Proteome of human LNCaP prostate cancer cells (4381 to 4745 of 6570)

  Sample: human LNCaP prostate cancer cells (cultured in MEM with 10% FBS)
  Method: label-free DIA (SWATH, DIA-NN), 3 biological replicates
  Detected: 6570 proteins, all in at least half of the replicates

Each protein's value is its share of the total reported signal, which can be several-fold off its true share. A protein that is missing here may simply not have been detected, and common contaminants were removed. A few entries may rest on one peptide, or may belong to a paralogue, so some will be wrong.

gene name,protein,amount (ppm),detected in
TMEM268,Transmembrane protein 268,20,3/3
TAF2,Transcription initiation factor TFIID subunit 2,20,3/3
TANGO2,Transport and Golgi organization protein 2 homolog,20,3/3
ZZEF1,Zinc finger ZZ-type and EF-hand domain-containing protein 1,20,3/3
MNAT1,CDK-activating kinase assembly factor MAT1,20,3/3
RBBP6,E3 ubiquitin-protein ligase RBBP6,20,3/3
IFT22,Intraflagellar transport protein 22 homolog,20,3/3
ERBIN,Erbin,20,3/3
PRXL2A,Peroxiredoxin-like 2A,20,3/3
FBXO38,F-box only protein 38,20,3/3
MED20,Mediator of RNA polymerase II transcription subunit 20,20,3/3
EXOC6B,Exocyst complex component 6B,20,3/3
PDRG1,p53 and DNA damage-regulated protein 1,20,3/3
FUT8,"Alpha-(1,6)-fucosyltransferase",19,3/3
DTX3L,E3 ubiquitin-protein ligase DTX3L,19,3/3
PIP4K2B,Phosphatidylinositol 5-phosphate 4-kinase type-2 beta,19,3/3
TUT7,Terminal uridylyltransferase 7,19,3/3
FAM241A,Uncharacterized protein FAM241A,19,3/3
CLPTM1,Putative lipid scramblase CLPTM1,19,3/3
CAPN2,Calpain-2 catalytic subunit,19,3/3
RSRC2,Arginine/serine-rich coiled-coil protein 2,19,3/3
GNG12,Guanine nucleotide-binding protein G(I)/G(S)/G(O) subunit gamma-12,19,3/3
PICK1,PRKCA-binding protein,19,3/3
MKI67,Proliferation marker protein Ki-67,19,3/3
SPIN1,Spindlin-1,19,3/3
NCKIPSD,NCK-interacting protein with SH3 domain,19,3/3
DDX59,Probable ATP-dependent RNA helicase DDX59,19,3/3
RNF13,E3 ubiquitin-protein ligase RNF13,19,3/3
TIMM8A,Mitochondrial import inner membrane translocase subunit Tim8 A,19,3/3
USP4,Ubiquitin carboxyl-terminal hydrolase 4,19,3/3
ERI1,3'-5' exoribonuclease 1,19,3/3
ABT1,Activator of basal transcription 1,19,3/3
PSME4,Proteasome activator complex subunit 4,19,3/3
MT-ND6,NADH-ubiquinone oxidoreductase chain 6,19,3/3
DNAJB4,DnaJ homolog subfamily B member 4,19,3/3
RBMXL1,"RNA binding motif protein, X-linked-like-1",19,3/3
CIAO2A,Cytosolic iron-sulfur assembly component 2A,19,3/3
TYMP,Thymidine phosphorylase,19,3/3
PIK3CB,"Phosphatidylinositol 4,5-bisphosphate 3-kinase catalytic subunit beta isoform",19,3/3
WDR89,WD repeat-containing protein 89,19,3/3
SLC30A6,Zinc transporter 6,19,3/3
ANKLE2,Ankyrin repeat and LEM domain-containing protein 2,19,3/3
UCK1,Uridine-cytidine kinase 1,19,3/3
FNBP1L,Formin-binding protein 1-like,19,3/3
APOBEC3F,DNA dC->dU-editing enzyme APOBEC-3F,19,3/3
STK25,Serine/threonine-protein kinase 25,19,3/3
TOR1B,Torsin-1B,19,3/3
PPM1H,Protein phosphatase 1H,19,3/3
POLB,DNA polymerase beta,19,3/3
RAB24,Ras-related protein Rab-24,19,3/3
PALLD,Palladin,19,3/3
DHRS2,"Dehydrogenase/reductase SDR family member 2, mitochondrial",19,3/3
ALKBH7,"Alpha-ketoglutarate-dependent dioxygenase alkB homolog 7, mitochondrial",19,3/3
OCLN,Occludin,19,3/3
NGDN,Neuroguidin,19,3/3
TRIP12,E3 ubiquitin-protein ligase TRIP12,19,3/3
NFKBIA,NF-kappa-B inhibitor alpha,19,3/3
PARP12,Protein mono-ADP-ribosyltransferase PARP12,19,3/3
TYMS,Thymidylate synthase,19,3/3
EPB41L2,Band 4.1-like protein 2,19,3/3
TBC1D10B,TBC1 domain family member 10B,19,3/3
CTDSPL2,CTD small phosphatase-like protein 2,19,3/3
MFAP1,Microfibrillar-associated protein 1,19,3/3
BECN1,Beclin-1,19,3/3
HMGN5,High mobility group nucleosome-binding domain-containing protein 5,19,3/3
MDC1,Mediator of DNA damage checkpoint protein 1,19,3/3
SLMAP,Sarcolemmal membrane-associated protein,19,3/3
STAM2,Signal transducing adapter molecule 2,19,3/3
TXLNG,Gamma-taxilin,19,3/3
TRRAP,Transformation/transcription domain-associated protein,19,3/3
RFX2,DNA-binding protein RFX2,19,3/3
MYOF,Myoferlin,19,2/3
NSUN6,tRNA (cytosine(72)-C(5))-methyltransferase NSUN6,19,3/3
TACC1,Transforming acidic coiled-coil-containing protein 1,19,3/3
FNTB,Protein farnesyltransferase subunit beta,19,3/3
INTS4,Integrator complex subunit 4,19,3/3
WDR33,pre-mRNA 3' end processing protein WDR33,19,3/3
ITPR1,"Inositol 1,4,5-trisphosphate-gated calcium channel ITPR1",19,3/3
SDCBP,Syntenin-1,19,3/3
CTDNEP1,CTD nuclear envelope phosphatase 1,19,3/3
ALG14,UDP-N-acetylglucosamine transferase subunit ALG14,19,3/3
SGF29,SAGA-associated factor 29,19,3/3
POMGNT2,"Protein O-linked-mannose beta-1,4-N-acetylglucosaminyltransferase 2",19,3/3
CAMKK2,Calcium/calmodulin-dependent protein kinase kinase 2,19,3/3
SMG9,Nonsense-mediated mRNA decay factor SMG9,19,3/3
POLA1,DNA polymerase alpha catalytic subunit,19,3/3
UTP15,U3 small nucleolar RNA-associated protein 15 homolog,19,3/3
AAGAB,Alpha- and gamma-adaptin-binding protein p34,19,3/3
TMEM126B,"Complex I assembly factor TMEM126B, mitochondrial",19,3/3
DIAPH2,Protein diaphanous homolog 2,19,3/3
SEC14L2,SEC14-like protein 2,19,3/3
GSN,Gelsolin,19,3/3
WDR13,WD repeat-containing protein 13,19,3/3
ZNF579,Zinc finger protein 579,19,3/3
TLCD1,TLC domain-containing protein 1,19,3/3
RGS10,Regulator of G-protein signaling 10,19,3/3
REPS2,RalBP1-associated Eps domain-containing protein 2,19,3/3
ZNF593,Zinc finger protein 593,19,3/3
RIPOR1,Rho family-interacting cell polarization regulator 1,19,3/3
NRM,Nurim,19,3/3
GEMIN8,Gem-associated protein 8,19,3/3
ZMYND8,MYND-type zinc finger-containing chromatin reader ZMYND8,19,3/3
PTK2B,Protein-tyrosine kinase 2-beta,19,3/3
PATJ,InaD-like protein,18,3/3
PANK3,Pantothenate kinase 3,18,3/3
TLN2,Talin-2,18,3/3
PDP1,"[Pyruvate dehydrogenase [acetyl-transferring]]-phosphatase 1, mitochondrial",18,3/3
IP6K1,Inositol hexakisphosphate kinase 1,18,3/3
ARFRP1,ADP-ribosylation factor-related protein 1,18,3/3
APOL2,Apolipoprotein L2,18,3/3
WIZ,Protein Wiz,18,3/3
PREPL,Prolyl endopeptidase-like,18,3/3
USP27X/USP22,Ubiquitin carboxyl-terminal hydrolase 27,18,2/3
UTP4,U3 small nucleolar RNA-associated protein 4 homolog,18,3/3
PGK2,Phosphoglycerate kinase 2,18,3/3
USP34,Ubiquitin carboxyl-terminal hydrolase 34,18,3/3
SAC3D1,SAC3 domain-containing protein 1,18,3/3
TXNRD3,Thioredoxin reductase 3,18,3/3
ANKRD17,Ankyrin repeat domain-containing protein 17,18,3/3
MTA1,Metastasis-associated protein MTA1,18,3/3
PARG,Poly(ADP-ribose) glycohydrolase,18,3/3
PNPLA4,Patatin-like phospholipase domain-containing protein 4,18,3/3
VPS35L,VPS35 endosomal protein-sorting factor-like,18,3/3
CUEDC2,CUE domain-containing protein 2,18,3/3
ANO10,Anoctamin-10,18,3/3
RANBP9,Ran-binding protein 9,18,3/3
AP1AR,AP-1 complex-associated regulatory protein,18,3/3
SETD1A,Histone-lysine N-methyltransferase SETD1A,18,3/3
NHLRC3,NHL repeat-containing protein 3,18,3/3
PATL1,Protein PAT1 homolog 1,18,3/3
RAB43,Ras-related protein Rab-43,18,3/3
CRADD,Death domain-containing protein CRADD,18,3/3
USP48,Ubiquitin carboxyl-terminal hydrolase 48,18,3/3
ACP3,Prostatic acid phosphatase,18,3/3
STEAP3,Metalloreductase STEAP3,18,3/3
GLRX,Glutaredoxin-1,18,3/3
GPAM,"Glycerol-3-phosphate acyltransferase 1, mitochondrial",18,3/3
SLC25A21,Mitochondrial 2-oxodicarboxylate carrier,18,3/3
IFRD2,Interferon-related developmental regulator 2,18,3/3
ABHD5,1-acylglycerol-3-phosphate O-acyltransferase ABHD5,18,3/3
WDR48,WD repeat-containing protein 48,18,3/3
GEMIN6,Gem-associated protein 6,18,3/3
CKS2,Cyclin-dependent kinases regulatory subunit 2,18,3/3
RB1,Retinoblastoma-associated protein,18,3/3
PCM1,Pericentriolar material 1 protein,18,3/3
SCAF8,SR-related and CTD-associated factor 8,18,3/3
MDN1,Midasin,18,3/3
NBAS,NBAS subunit of NRZ tethering complex,18,3/3
CWC27,Spliceosome-associated protein CWC27 homolog,18,3/3
MRGBP,MRG/MORF4L-binding protein,18,3/3
UBE2F,NEDD8-conjugating enzyme UBE2F,18,3/3
UBE2C,Ubiquitin-conjugating enzyme E2 C,18,2/3
MEAF6,Chromatin modification-related protein MEAF6,18,3/3
SOS1,Son of sevenless homolog 1,18,3/3
SRPK2,SRSF protein kinase 2,18,3/3
FOXK2,Forkhead box protein K2,18,3/3
MGRN1,E3 ubiquitin-protein ligase MGRN1,18,3/3
RBIS,Ribosomal biogenesis factor,18,3/3
KPNA1,Importin subunit alpha-5,18,3/3
TAB1,TGF-beta-activated kinase 1 and MAP3K7-binding protein 1,18,3/3
UEVLD,Ubiquitin-conjugating enzyme E2 variant 3,18,3/3
TOP3A,DNA topoisomerase 3-alpha,18,3/3
ERCC3,General transcription and DNA repair factor IIH helicase/translocase subunit XPB,18,3/3
FSAF1,40S small subunit processome assembly factor 1,18,3/3
MAP9,Microtubule-associated protein 9,18,3/3
MAGEA6,Melanoma-associated antigen 6,18,3/3
R3HCC1,R3H and coiled-coil domain-containing protein 1,18,3/3
TSPAN14,Tetraspanin-14,18,3/3
LHPP,Phospholysine phosphohistidine inorganic pyrophosphate phosphatase,18,3/3
TAOK1,Serine/threonine-protein kinase TAO1,18,3/3
RAF1,RAF proto-oncogene serine/threonine-protein kinase,18,3/3
SUGP1,SURP and G-patch domain-containing protein 1,18,3/3
SERPINB8,Serpin B8,18,3/3
SPCS1,Signal peptidase complex subunit 1,18,3/3
RARS2,"Probable arginine--tRNA ligase, mitochondrial",18,3/3
CRYBG2,Beta/gamma crystallin domain-containing protein 2,18,3/3
PHF2,Lysine-specific demethylase PHF2,18,3/3
WRAP53,Telomerase Cajal body protein 1,18,3/3
GALNS,N-acetylgalactosamine-6-sulfatase,18,3/3
FAM3A,Protein FAM3A,18,3/3
KIF13B,Kinesin-like protein KIF13B,18,3/3
PPIP5K2,Inositol hexakisphosphate and diphosphoinositol-pentakisphosphate kinase 2,18,3/3
TIMM17A,Mitochondrial import inner membrane translocase subunit Tim17-A,18,3/3
PNKP,Bifunctional polynucleotide phosphatase/kinase,18,3/3
ATG4B,Cysteine protease ATG4B,18,3/3
RAD9A,Cell cycle checkpoint control protein RAD9A,18,3/3
XRCC4,DNA repair protein XRCC4,18,3/3
COMMD7,COMM domain-containing protein 7,18,3/3
HOOK3,Protein Hook homolog 3,18,3/3
MED24,Mediator of RNA polymerase II transcription subunit 24,18,3/3
CMC2,COX assembly mitochondrial protein 2 homolog,18,3/3
KDM5C,Lysine-specific demethylase 5C,18,3/3
NHSL3,NHS-like protein 3,18,3/3
MAPK8,Mitogen-activated protein kinase 8,18,3/3
OTUD7B,OTU domain-containing protein 7B,18,3/3
APH1A,Gamma-secretase subunit APH-1A,18,3/3
SWAP70,Switch-associated protein 70,18,3/3
RALBP1,RalA-binding protein 1,18,3/3
CHCHD1,Small ribosomal subunit protein mS37,18,3/3
SFT2D3,Vesicle transport protein SFT2C,18,3/3
RPTOR,Regulatory-associated protein of mTOR,18,3/3
HDGFL3,Hepatoma-derived growth factor-related protein 3,18,3/3
PFKFB4,"6-phosphofructo-2-kinase/fructose-2,6-bisphosphatase 4",18,3/3
RAD18,E3 ubiquitin-protein ligase RAD18,18,3/3
MYO1E,Unconventional myosin-Ie,18,3/3
TAF9,Transcription initiation factor TFIID subunit 9,18,3/3
GSK3A,Glycogen synthase kinase-3 alpha,18,3/3
RIPK1,Receptor-interacting serine/threonine-protein kinase 1,18,3/3
IPO13,Importin-13,18,3/3
BNIP3L,BCL2/adenovirus E1B 19 kDa protein-interacting protein 3-like,18,3/3
MED16,Mediator of RNA polymerase II transcription subunit 16,18,3/3
ADA,Adenosine deaminase,18,3/3
DMAP1,DNA methyltransferase 1-associated protein 1,18,3/3
DVL3,Segment polarity protein dishevelled homolog DVL-3,18,3/3
TOP3B,DNA topoisomerase 3-beta-1,18,3/3
PTPRA,Receptor-type tyrosine-protein phosphatase alpha,18,3/3
WDFY1,WD repeat and FYVE domain-containing protein 1,18,3/3
CTDP1,RNA polymerase II subunit A C-terminal domain phosphatase,18,3/3
NUDT12,NAD-capped RNA hydrolase NUDT12,17,3/3
DNTTIP1,Deoxynucleotidyltransferase terminal-interacting protein 1,17,3/3
CNOT11,CCR4-NOT transcription complex subunit 11,17,3/3
SYF2,Pre-mRNA-splicing factor SYF2,17,3/3
BNIP2,BCL2/adenovirus E1B 19 kDa protein-interacting protein 2,17,3/3
FBXO7,F-box only protein 7,17,3/3
FARS2,"Phenylalanine--tRNA ligase, mitochondrial",17,3/3
ITPR3,"Inositol 1,4,5-trisphosphate-gated calcium channel ITPR3",17,3/3
AZGP1,Zinc-alpha-2-glycoprotein,17,3/3
IGF2BP3,Insulin-like growth factor 2 mRNA-binding protein 3,17,3/3
HLA-C,"HLA class I histocompatibility antigen, C alpha chain",17,3/3
ATP11C,Phospholipid-transporting ATPase IG,17,3/3
LAMB2,Laminin subunit beta-2,17,3/3
VASP,Vasodilator-stimulated phosphoprotein,17,3/3
SLC25A37,Mitoferrin-1,17,3/3
CCDC59,Thyroid transcription factor 1-associated protein 26,17,3/3
GNB1L,Guanine nucleotide-binding protein subunit beta-like protein 1,17,3/3
STRN4,Striatin-4,17,3/3
TRIM56,E3 ubiquitin-protein ligase TRIM56,17,3/3
VHL,von Hippel-Lindau disease tumor suppressor,17,3/3
GSTCD,Glutathione S-transferase C-terminal domain-containing protein,17,3/3
SLC29A1,Equilibrative nucleoside transporter 1,17,3/3
WDR83,WD repeat domain-containing protein 83,17,3/3
CDKN1B,Cyclin-dependent kinase inhibitor 1B,17,3/3
OSBPL2,Oxysterol-binding protein-related protein 2,17,3/3
AKAP8,A-kinase anchor protein 8,17,3/3
DDX55,ATP-dependent RNA helicase DDX55,17,3/3
TRIP10,Cdc42-interacting protein 4,17,3/3
CCDC43,Coiled-coil domain-containing protein 43,17,3/3
GASK1B,Golgi-associated kinase 1B,17,3/3
METTL5,rRNA N(6)-adenosine-methyltransferase METTL5,17,3/3
HDAC3,Histone deacetylase 3,17,3/3
PLS1,Plastin-1,17,3/3
PPTC7,Protein phosphatase PTC7 homolog,17,3/3
BRCC3,Lys-63-specific deubiquitinase BRCC36,17,3/3
CYP20A1,Cytochrome P450 20A1,17,3/3
MTHFSD,Methenyltetrahydrofolate synthase domain-containing protein,17,3/3
FOXRED2,FAD-dependent oxidoreductase domain-containing protein 2,17,3/3
BUB1B,Mitotic checkpoint serine/threonine-protein kinase BUB1 beta,17,3/3
SQLE,Squalene monooxygenase,17,3/3
BIRC6,Dual E2 ubiquitin-conjugating enzyme/E3 ubiquitin-protein ligase BIRC6,17,3/3
TAF5,Transcription initiation factor TFIID subunit 5,17,3/3
GPATCH4,G patch domain-containing protein 4,17,3/3
ERCC4,DNA repair endonuclease XPF,17,3/3
TAF6L,TAF6-like RNA polymerase II p300/CBP-associated factor-associated factor 65 kDa subunit 6L,17,3/3
BLOC1S3,Biogenesis of lysosome-related organelles complex 1 subunit 3,17,3/3
ARHGEF1,Rho guanine nucleotide exchange factor 1,17,3/3
GOLIM4,Golgi integral membrane protein 4,17,3/3
L3MBTL3,Lethal(3)malignant brain tumor-like protein 3,17,3/3
NXF2,Nuclear RNA export factor 2,17,3/3
MORF4L2,Mortality factor 4-like protein 2,17,3/3
USP46,Ubiquitin carboxyl-terminal hydrolase 46,17,3/3
TRIM21,E3 ubiquitin-protein ligase TRIM21,17,3/3
DIS3L2,DIS3-like exonuclease 2,17,3/3
SUGT1,Protein SGT1 homolog,17,3/3
NOMO3/NOMO2,BOS complex subunit NOMO3,17,3/3
HEATR5B,HEAT repeat-containing protein 5B,17,3/3
FAS,Tumor necrosis factor receptor superfamily member 6,17,3/3
EHMT1,Histone-lysine N-methyltransferase EHMT1,17,3/3
TMEM135,Transmembrane protein 135,17,3/3
NDC80,Kinetochore protein NDC80 homolog,17,3/3
PRSS8,Prostasin,17,3/3
SESN2,Sestrin-2,17,3/3
TMBIM1,Protein lifeguard 3,17,3/3
IQSEC1,IQ motif and SEC7 domain-containing protein 1,17,3/3
VIRMA,Protein virilizer homolog,17,3/3
CBL,E3 ubiquitin-protein ligase CBL,17,3/3
RINT1,RAD50-interacting protein 1,17,3/3
SNX4,Sorting nexin-4,17,3/3
ARL6IP1,ADP-ribosylation factor-like protein 6-interacting protein 1,17,3/3
VMA22,Vacuolar ATPase assembly protein VMA22,17,3/3
EML3,Echinoderm microtubule-associated protein-like 3,17,3/3
GINS2,DNA replication complex GINS protein PSF2,17,3/3
ORC2,Origin recognition complex subunit 2,17,3/3
CDKN2C,Cyclin-dependent kinase 4 inhibitor C,17,2/3
FCSK,L-fucose kinase,17,3/3
UNC13B,Protein unc-13 homolog B,17,3/3
SNX9,Sorting nexin-9,17,3/3
CASP6,Caspase-6,17,3/3
PABIR1,PPP2R1A-PPP2R2A-interacting phosphatase regulator 1,17,3/3
OSBPL5,Oxysterol-binding protein-related protein 5,17,3/3
HLCS,Biotin--protein ligase,17,3/3
COX17,Cytochrome c oxidase copper chaperone,17,3/3
NOL11,Nucleolar protein 11,17,3/3
SP100,Nuclear autoantigen Sp-100,17,3/3
SH2D4A,SH2 domain-containing protein 4A,17,3/3
VCPIP1,Deubiquitinating protein VCPIP1,17,3/3
RAPGEF6,Rap guanine nucleotide exchange factor 6,17,3/3
NOL12,Nucleolar protein 12,17,3/3
RPUSD4,"Pseudouridylate synthase RPUSD4, mitochondrial",17,3/3
SMARCD1,SWI/SNF-related matrix-associated actin-dependent regulator of chromatin subfamily D member 1,17,3/3
KIF3A,Kinesin-like protein KIF3A,16,3/3
IQSEC2,IQ motif and SEC7 domain-containing protein 2,16,3/3
ALDH1L2,Mitochondrial 10-formyltetrahydrofolate dehydrogenase,16,2/3
UXS1,UDP-glucuronic acid decarboxylase 1,16,3/3
USP3,Ubiquitin carboxyl-terminal hydrolase 3,16,3/3
WDR47,WD repeat-containing protein 47,16,3/3
C3orf33,Protein C3orf33,16,3/3
CCNB1,G2/mitotic-specific cyclin-B1,16,3/3
FAR1,Fatty acyl-CoA reductase 1,16,3/3
SLC41A3,Solute carrier family 41 member 3,16,3/3
FOXA1,Hepatocyte nuclear factor 3-alpha,16,3/3
TEAD1,Transcriptional enhancer factor TEF-1,16,3/3
EEF2K,Eukaryotic elongation factor 2 kinase,16,3/3
TTC39C,Tetratricopeptide repeat protein 39C,16,3/3
KLHDC4,Kelch domain-containing protein 4,16,3/3
CARD19,Caspase recruitment domain-containing protein 19,16,3/3
KATNB1,Katanin p80 WD40 repeat-containing subunit B1,16,3/3
MTIF3,"Translation initiation factor IF-3, mitochondrial",16,3/3
NME7,Nucleoside diphosphate kinase homolog 7,16,3/3
MPLKIP,M-phase-specific PLK1-interacting protein,16,3/3
MAEA,E3 ubiquitin-protein transferase MAEA,16,3/3
ACTR1B,Beta-centractin,16,3/3
RPF1,Ribosome production factor 1,16,3/3
CTU1,Cytoplasmic tRNA 2-thiolation protein 1,16,3/3
TRAF2,TNF receptor-associated factor 2,16,3/3
IRF6,Interferon regulatory factor 6,16,3/3
MICALL1,MICAL-like protein 1,16,3/3
LRP1,Prolow-density lipoprotein receptor-related protein 1,16,3/3
IKBKB,Inhibitor of nuclear factor kappa-B kinase subunit beta,16,3/3
PTPRG,Receptor-type tyrosine-protein phosphatase gamma,16,3/3
NFIB,Nuclear factor 1 B-type,16,3/3
SLC30A1,Proton-coupled zinc antiporter SLC30A1,16,3/3
RIF1,Telomere-associated protein RIF1,16,3/3
SMG6,Telomerase-binding protein EST1A,16,3/3
CASP7,Caspase-7,16,3/3
BCL10,B-cell lymphoma/leukemia 10,16,3/3
POGLUT1,Protein O-glucosyltransferase 1,16,3/3
BAK1,Bcl-2 homologous antagonist/killer,16,3/3
SPC25,Kinetochore protein Spc25,16,3/3
NKX3-1,Homeobox protein Nkx-3.1,16,3/3
SBF1,Myotubularin-related protein 5,16,3/3
ALG11,"GDP-Man:Man(3)GlcNAc(2)-PP-Dol alpha-1,2-mannosyltransferase",16,3/3
PFDN5,Prefoldin subunit 5,16,3/3
YTHDC1,YTH domain-containing protein 1,16,3/3
GTF2H4,General transcription factor IIH subunit 4,16,3/3
TAF7,Transcription initiation factor TFIID subunit 7,16,3/3
CCNL1,Cyclin-L1,16,3/3
SLC39A14,Metal cation symporter ZIP14,16,3/3
ATRN,Attractin,16,3/3
ANKRD13A,Ankyrin repeat domain-containing protein 13A,16,3/3
GXYLT1,Glucoside xylosyltransferase 1,16,3/3
TDP1,Tyrosyl-DNA phosphodiesterase 1,16,3/3
RBPMS,RNA-binding protein with multiple splicing,16,3/3
ARHGAP35,Rho GTPase-activating protein 35,16,3/3
MT-ND5,NADH-ubiquinone oxidoreductase chain 5,16,3/3
SMARCAL1,SWI/SNF-related matrix-associated actin-dependent regulator of chromatin subfamily A-like protein 1,16,3/3